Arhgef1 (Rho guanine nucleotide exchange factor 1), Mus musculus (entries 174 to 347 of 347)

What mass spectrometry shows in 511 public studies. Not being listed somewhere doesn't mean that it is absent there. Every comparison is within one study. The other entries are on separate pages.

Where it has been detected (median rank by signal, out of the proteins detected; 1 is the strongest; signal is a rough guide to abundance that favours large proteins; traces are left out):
• liver-recruited macrophages	rank 2000 of 4600 (1 study)
• cardiac outflow tract	rank 2400 of 6200 (1 study)
• sublingual gland	rank 1900 of 3900 (1 study)
• distal colon	rank 2300 of 6000 (1 study)
• MEF cells	rank 2200 of 5100 (1 study)
• aortic root	rank 1500 of 2400 (1 study)
• intestinal organoids	rank 2200 of 5300 (2 studies, 1900 to 2500)
• head	rank 2300 of 5800 (1 study)
• blastocyst	rank 2000 of 4300 (2 studies, 1300 to 2700)
• proximal colon	rank 2400 of 5900 (1 study)
• stomach	rank 2700 of 7700 (3 studies, 1700 to 3100)
• heart	rank 2100 of 4600 (15 studies, middle half 1900 to 2600)
• pancreatic cancer organoids	rank 2200 of 5100 (1 study)
• adipose tissue	rank 2500 of 6500 (1 study)
• colon	rank 2100 of 4400 (8 studies, middle half 1900 to 2400)
• retina	rank 2700 of 7300 (3 studies, 1800 to 4700)
• pluripotent stem cells	rank 2700 of 7000 (1 study)
• forebrain	rank 2800 of 7600 (1 study)
• KPK cells	rank 2000 of 3700 (1 study)
• NCU10K cells	rank 2000 of 3600 (1 study)
• right ventricle	rank 2300 of 5000 (2 studies, 2300 to 2400)
• NSC-34 cells	rank 2600 of 6300 (1 study)
• left ventricle	rank 2300 of 4900 (3 studies)
• colon epithelial cells	rank 2500 of 5800 (4 studies, 1300 to 2900)
• cecum	rank 2200 of 4200 (1 study)
• back skin	rank 2000 of 3600 (1 study)
• round spermatids	rank 2800 of 7000 (1 study)
• liver	rank 2500 of 5500 (55 studies, middle half 2100 to 2800)
• primary myoblasts	rank 2400 of 5000 (2 studies, 2200 to 2700)
• fetal liver HSPCs	rank 2100 of 3800 (1 study)
• Pfa1 cells	rank 2200 of 4100 (1 study)
• right atrium	rank 2600 of 5500 (2 studies, 2300 to 2900)
• GT1-7 cells	rank 2100 of 3700 (1 study)
• left atrium	rank 2500 of 5300 (2 studies, 2300 to 2800)
• mIMCD-3 cells	rank 2500 of 5100 (2 studies, 1700 to 3300)
• MIN6 cells	rank 2700 of 5600 (2 studies, 1600 to 3800)
• skeletal muscle	rank 2600 of 5200 (4 studies, 1100 to 3000)
• submandibular gland	rank 2200 of 3900 (1 study)
• colon epithelium (Mus musculus with Citrobacter rodentium)	rank 2900 of 6300 (1 study)
• brown adipose tissue	rank 2800 of 6000 (5 studies, 1600 to 3200)
• kidney	rank 2800 of 5900 (16 studies, middle half 2500 to 3100)
• quadriceps muscle	rank 2300 of 4000 (1 study)
• midbrain	rank 2600 of 5100 (1 study)
• embryonic cerebral cortex	rank 2900 of 6200 (2 studies, 2800 to 3100)
• thalamus	rank 3600 of 8800 (1 study)
• testis	rank 3300 of 7200 (5 studies, 2600 to 4400)
• pancreas	rank 3300 of 7400 (2 studies, 3200 to 3500)
• mini-oocytes	rank 3000 of 6000 (1 study)
• C2C12 myotubes	rank 2500 of 3800 (3 studies, 2200 to 3800)
• KP-1 cells	rank 2400 of 3600 (1 study)
• cortical neurons (Mus musculus with West Nile virus)	rank 2800 of 4800 (1 study)
• cerebellum	rank 3300 of 6600 (3 studies, 3200 to 3400)
• brain	rank 3300 of 6600 (17 studies, middle half 2600 to 4000)
• CLU177 cells	rank 2700 of 4100 (1 study)
• cerebral cortex	rank 3400 of 6700 (6 studies, 1900 to 4700)
• hepatocytes	rank 3500 of 7100 (2 studies, 2600 to 4400)
• gastric epithelial cells	rank 2800 of 4400 (1 study)
• mammary xenograft tumor (Homo sapiens with Mus musculus)	rank 3800 of 8100 (1 study)
• hippocampus	rank 3500 of 6700 (9 studies, middle half 3000 to 4000)
• spinal cord stem cell cultures	rank 3000 of 4900 (1 study)
• striatum	rank 3700 of 7200 (4 studies, 2800 to 5000)
• Paneth cells (Mus musculus with Salmonella enterica)	rank 3000 of 4600 (1 study)
• Paneth cells	rank 3100 of 4600 (1 study)
• soleus muscle	rank 3200 of 4900 (2 studies, 3100 to 3300)
• hippocampal neurons	rank 4000 of 7300 (2 studies, 3600 to 4400)
• cortical neurons	rank 3700 of 6200 (4 studies, 3000 to 4100)
• nucleus accumbens	rank 3500 of 5400 (1 study)
• pancreatic epithelial cells	rank 3500 of 5400 (1 study)
• hypothalamus	rank 4300 of 7100 (3 studies, 4100 to 4400)
• cortex	rank 4600 of 6700 (1 study)
• primary neurons	rank 5800 of 9200 (1 study)

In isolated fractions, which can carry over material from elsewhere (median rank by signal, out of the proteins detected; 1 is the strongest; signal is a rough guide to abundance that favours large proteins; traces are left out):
• RAW264.7 cells, phagosomes	rank 95 of 2800 (1 study)
• T-cell blasts, T-cell immunological synaptosomes	rank 200 of 3300 (1 study)
• spleen, integral membranes	rank 220 of 2200 (1 study)
• primary myoblasts, cytoplasm	rank 470 of 3800 (1 study)
• bone marrow, cytoplasm	rank 670 of 7300 (1 study)
• bone marrow neutrophils, neutrophil extracellular traps	rank 570 of 4600 (1 study)
• J774 macrophages, light membranes	rank 560 of 3100 (1 study)
• induced regulatory T cells, cell surface	rank 500 of 2400 (1 study)
• bone marrow-derived dendritic cells, phagosomes	rank 490 of 2300 (1 study)
• bone marrow neutrophils, neutrophil extracellular traps (Mus musculus with SFTS virus)	rank 770 of 4200 (1 study)
• embryonic stem cells, chromatin	rank 1200 of 7900 (1 study)
• bone marrow-derived macrophages, phagosomes	rank 630 of 2100 (1 study)
• T-cell blasts, exosomes	rank 780 of 3100 (1 study)
• lung, nuclear extract	rank 1200 of 7400 (1 study)
• C2C12 cells, cytoplasm	rank 1400 of 6900 (1 study)
• pancreas, soluble fraction	rank 1100 of 4000 (1 study)
• small intestinal epithelial cells, cytosol	rank 1300 of 4900 (1 study)
• brain microvessels, microvascular fragments	rank 1800 of 9100 (1 study)
• heart left ventricle, soluble fraction	rank 1600 of 5500 (1 study)
• small intestinal epithelial cells, membranes	rank 1700 of 6400 (1 study)
• gonadal white adipocytes, culture medium	rank 2000 of 6900 (1 study)

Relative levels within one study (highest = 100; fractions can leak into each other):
• glomerular endothelial cells 100, mesangial cells 65, podocytes 47
• thymus 100, spleen 95, lung 24
• cultured microglia 100, BV-2 cells 54, microglia 40
• bone marrow 100, spleen 68, lung 63, stomach 39, down to skeletal muscle 15
• fractions of 4T1 cells: small extracellular vesicles 100, large extracellular vesicles 87, blebbisomes 82, 2800 g pellet 38, down to motile vesicles 33

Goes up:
• splenic follicular B cells from mice, sorted and activated in culture with anti-IgM and IL-4 for 24 h | Myc knockout vs control | 1.6x (n=3)
• primary B cells from mouse lymph nodes, activated in culture | rapamycin vs no rapamycin, both with anti-IgM + anti-CD40 + IL-4 | 1.5x (n=3)
• blastocysts from C57BL/6J female x PWK/PhJ male mice, cultured in vitro from 8-cell embryos vs full-grown oocytes of C57BL/6J female mice | blastocyst vs full-grown oocyte | quantified only in Blastocyst (n=2)
• corpus callosum of mice | lysolecithin lesion at 14 dpi vs no injection | 1.5x (n=5)
• mouse embryonic fibroblasts and early iPSC colonies during reprogramming with Yamanaka factors | day 3 vs day 0 of reprogramming, wild-type | 2.6x (n=3)
• mouse embryonic fibroblasts and early iPSC colonies during reprogramming with Yamanaka factors | day 3 vs day 0 of reprogramming, CYLD-deficient | 2x (n=3)
• mouse E14Tg2a embryonic stem cells | epiblast-like stem cells (72 h) vs 2iL ground state | 1.6x (n=3)
• mouse E14Tg2a embryonic stem cells | 2iL to serum/LIF for 3 days vs 2iL | 1.5x (n=3)
• mouse E14Tg2a embryonic stem cells | 2iL to serum/LIF for 7 days vs 2iL | 1.7x (n=3)
• female 1.8 XX mouse embryonic stem cells | XO vs XX wild type | 1.6x (n=6)
• epididymal visceral white adipose tissue of mice | 8 weeks high-fat diet vs 8 weeks regular chow | 17x (n=5)
• epididymal visceral white adipose tissue of mice | 4 weeks high-fat diet then 4 weeks chow vs 8 weeks regular chow | 13x (n=5)
• neutrophils differentiated from mouse Hoxb8 cells for 4 days vs mouse Hoxb8 cell-derived progenitors, before differentiation | day 4 neutrophils vs day 0 progenitors, control cells | 3.1x (n=3)
• mouse kidney medullary (KM) cells | ethanol vs untreated, in wild-type cells | 2.9x (n=3)
• mouse kidney medullary (KM) cells | ethanol vs untreated, in Bbs4 knockout cells | 3.3x (n=3)
• cytoplasmic fraction of livers from 3-month-old C57BL/6 mice | hepatocyte-specific Atg7 knockout vs control | 1.6x
• quiescent primary lung fibroblasts from mice, grown to confluence in culture | 32 °C vs 37 °C, both in 350 mOsm/l medium | 1.3x (n=2)
• oocytes isolated from mouse ovaries | postnatal day 5 vs day 2 | 2x (n=6)
• primary hepatocytes isolated from liver of adult male C57BL/6NTac mice and 2D-cultured vs liver of adult male C57BL/6NTac mice | 24 h 2D culture of primary hepatocytes vs whole liver | 1.9x (n=8)
• sorted blood reticulocytes of mice | Ube2h conditional knockout (Vav1-Cre) vs wild type | 1.4x (n=3)
• sorted blood reticulocytes of mice | Maea conditional knockout (Vav1-Cre) vs wild type | 1.4x (n=2)
• skin of mice | skin incision vs sham | 1.6x (n=3)
• spleen of C57BL/6J mice | 4 weeks vs 1 week of age | 1.7x (n=10)

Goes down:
• secreted proteins in concentrated culture supernatant of mouse 9091 pancreatic cancer cells | trametinib plus nintedanib (3 days) vs untreated | 1.6x (n=3)
• secreted proteins in concentrated culture supernatant of mouse 9091 pancreatic cancer cells | trametinib plus nintedanib (7 days) vs untreated | 2x (n=3)
• primary B cells from mouse lymph nodes, activated in culture | LPS + IL-4 stimulation vs naive | 1.9x (n=3)
• primary B cells from mouse lymph nodes | activated vs naive | 2x (n=3)
• CD19+ B cells sorted from lymph nodes of adult C57BL/6 mice | LPS and IL-4 (24 h) vs naive | 1.8x (n=3)
• B cells purified from lymph nodes of adult C57BL/6 mice | anti-CD40 + IL-4 (40 h) vs naive | 2.3x (n=3)
• B cells purified from lymph nodes of adult C57BL/6 mice | anti-IgM (40 h) vs naive | 2.6x (n=3)
• B cells purified from lymph nodes of adult C57BL/6 mice | anti-IgM + anti-CD40 (40 h) vs naive | 3.3x (n=3)
• B cells purified from lymph nodes of adult C57BL/6 mice | anti-IgM + anti-CD40 + IL-4 (40 h) vs naive | 3.4x (n=3)
• B cells purified from lymph nodes of adult C57BL/6 mice | anti-IgM + IL-4 (40 h) vs naive | 3.1x (n=3)
• primary CD4+ T cells from mice transduced with an empty vector | CD3/CD28 activation for 24 h vs non-stimulated, empty vector | 1.7x (n=4)
• primary CD4+ T cells from mice transduced with an empty vector | CD3/CD28 activation for 48 h vs non-stimulated, empty vector | 2x (n=4)
• CD8+ T cells from wild-type mice | CD3/CD28 stimulation for 48 h vs not stimulated, Foxk1 knockout | 2.6x (n=4)
• cultured mouse cells with mutant ZNG1 vs cultured mouse cells with wild-type ZNG1 | ZNG1 mutant vs wild type, both with Beng50 | 1.8x (n=4)
• mouse embryonic fibroblasts and early iPSC colonies during reprogramming with Yamanaka factors | CYLD-deficient vs wild-type, day 3 of reprogramming | 1.8x (n=3)
• mouse embryonic fibroblasts and early iPSC colonies during reprogramming with Yamanaka factors | CYLD-deficient vs wild-type, day 4 of reprogramming | 1.8x (n=3)
• 46C mouse embryonic stem cells | 2i + LIF medium vs serum + LIF medium | 1.8x (n=2)
• inguinal white adipose tissue of adult male C57BL/6J mice | high-fat diet-induced obesity vs chow-fed control | 1.7x (n=5)
• kidney of C57BL/6J mice | 4 weeks vs 1 week of age | 1.6x (n=10)
• mouse embryonic fibroblast (MEF) cells | osmotic stress (sucrose 450 mosm/L, 24 h) vs control medium, both mock transfected | 1.6x (n=5)
• mouse embryonic fibroblast (MEF) cells | osmotic stress (sucrose 450 mosm/L, 24 h) vs control medium, both Bpgm knockdown | 1.6x (n=5)
• naive CD4+ T cells purified from spleens of mice | 24 h activation with anti-CD3/CD28 vs resting, young mice | 1.9x (n=3)
• oocytes isolated from mouse ovaries | postnatal day 15 vs day 10 | 2x (n=6)
• flow-sorted splenic CD4+ T cells from Plasmodium chabaudi-infected mice at day 6 of infection | activated (CD11a-positive) vs control (CD11a-negative) CD4+ T cells, in wild-type mice | 1.6x (n=3)
• flow-sorted splenic CD4+ T cells from Plasmodium chabaudi-infected mice at day 6 of infection | activated (CD11a-positive) vs control (CD11a-negative) CD4+ T cells, in P2rx7 knockout mice | 1.8x (n=3)

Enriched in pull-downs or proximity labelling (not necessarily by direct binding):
• anti-NCAPH2 antibody (Bethyl A302-276A) pull-downs from mouse E14 embryonic stem cells | anti-NCAPH2 antibody pull-down vs rabbit IgG control | 320x (n=4)

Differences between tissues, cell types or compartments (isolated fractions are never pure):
• extracellular vesicles from mouse 4T1 breast cancer cells | MoVes vs small EVs | 2.7x lower (n=3)
• extracellular vesicles from mouse 4T1 breast cancer cells | MoVes vs large EVs | 3.1x lower (n=3)
• Mus musculus | brain capillary fraction vs whole brain lysate | 2.8x higher (n=4)
• Mus musculus | isolated brain endothelial cells vs full brain tissue | 3.7x higher (n=4)
• FACS-sorted cells from mouse embryonic stem cell-derived gastruloids | BFP-positive vs reporter-negative cells | 1.6x higher (n=3)
• Mus musculus | abscess vs cortex, 4 days post infection | quantified only in Abscess 4 dpi (n=3)
• Mus musculus | lung vs kidney | quantified only in lung (n=3)
• Mus musculus nuclear extract | lung vs liver, ZT7 | 2.3x higher (n=3)
• Mus musculus nuclear extract | lung vs liver, ZT10 | 2.7x higher (n=3)
• mouse neural stem cells | nucleus vs whole cell input | 1.6x lower (n=4)
• Mus musculus | sorted mast cells vs total peritoneal exudate cells | 1.7x lower (n=6)
• Mus musculus | podocytes vs endothelial cells | 1.8x lower (n=5)
• Mus musculus T-cell blasts | TIS vs parental cell lysate | 2.2x higher (n=3)
• Mus musculus T-cell blasts | exosomes vs parental cell lysate | 2.1x lower (n=3)
• Mus musculus T-cell blasts | TIS vs parental cell lysate | 1.6x higher (n=3)

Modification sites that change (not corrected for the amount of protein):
• S775 phosphorylation (Q61210): ULK1/ULK2 double knockout mouse embryonic fibroblasts | HBSS starvation (1 h) vs fed DMEM, in ULK1-re-expressing cells | 1.8x higher (n=5)
• S785 phosphorylation (Q61210): 3T3-L1 adipocytes differentiated in culture from fibroblasts | BCNU and auranofin (2 h) vs untreated, both stimulated with insulin | 2.5x higher (n=4)
• S905 phosphorylation (Q61210): 3T3-L1 adipocytes differentiated in culture from fibroblasts | BCNU and auranofin (2 h) vs untreated, both stimulated with insulin | 1.7x higher (n=4)
• S905 phosphorylation (Q61210): 3T3-L1 adipocytes differentiated in culture from fibroblasts | insulin stimulation vs no insulin, both untreated | 2.4x higher (n=4)
• S905 phosphorylation (Q61210): mouse 3T3-L1 adipocytes differentiated in culture | insulin (100 nM, 10 min) vs no insulin, in control cells | 2x higher (n=6)
• S905 phosphorylation (Q61210): mouse 3T3-L1 adipocytes differentiated in culture | insulin (100 nM, 10 min) vs no insulin, in MPQ-treated cells | 2.3x higher (n=4)
• S905 phosphorylation (Q61210): mouse 3T3-L1 adipocytes differentiated in culture | chronic insulin vs untreated, both insulin-stimulated | 2.5x lower (n=4)
• S905 phosphorylation (Q61210): mouse 3T3-L1 adipocytes differentiated in culture | TNF vs untreated, both insulin-stimulated | 1.6x lower (n=4)
• S905 phosphorylation (Q61210): mouse 3T3-L1 adipocytes differentiated in culture | antimycin A vs untreated, both insulin-stimulated | 1.7x lower (n=4)
• S905 phosphorylation (Q61210): Erk1-knockout, Erk2-null mouse embryonic stem cells expressing analogue-sensitive Erk2 Q103A and inducible cRAF-ErT2 | 4OHT induction of cRAF-ErT2 (2 h) vs non-induced, both with DMSO | 3.8x higher (n=3)
• S905 phosphorylation (Q61210): Erk1-knockout, Erk2-null mouse embryonic stem cells expressing analogue-sensitive Erk2 Q103A and inducible cRAF-ErT2 | 1-NM-PP1 vs DMSO pretreatment, both with 4OHT induction | 2.8x lower (n=3)
• S905 phosphorylation (Q61210): mouse NMuMG mammary epithelial cells stably expressing the indicated construct | Fgfr2 lacking exon 18 overexpression vs GFP | 1.8x higher (n=4)
• S905 phosphorylation (Q61210): mouse NMuMG mammary epithelial cells stably expressing the indicated construct | Fgfr2 lacking exon 18 vs full-length Fgfr2 | 1.8x higher (n=4)